Title: Gallus gallus SLC39A10 Uncharacterized protein

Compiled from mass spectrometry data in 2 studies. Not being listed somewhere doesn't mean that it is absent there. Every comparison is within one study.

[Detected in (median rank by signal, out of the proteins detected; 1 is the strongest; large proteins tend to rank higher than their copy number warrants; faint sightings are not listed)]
* chondrogenic micromass culture: rank 3800 of 5900 (1 study)

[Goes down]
* day 15 vs day 1 of chondrogenic culture, in chondrogenic micromass cultures from chicken embryonic limb bud chondroprogenitor cells: quantified only in Day 1 (n=3)
* day 6 vs day 1 of chondrogenic culture, in chondrogenic micromass cultures from chicken embryonic limb bud chondroprogenitor cells: 3.3-fold (n=3)

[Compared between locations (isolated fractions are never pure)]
* migrasomes (collagen) vs cell body, in Gallus gallus embryo cells: 4-fold higher (n=3)
* migrasomes (trypsin) vs cell body, in Gallus gallus embryo cells: 3.9-fold higher (n=2)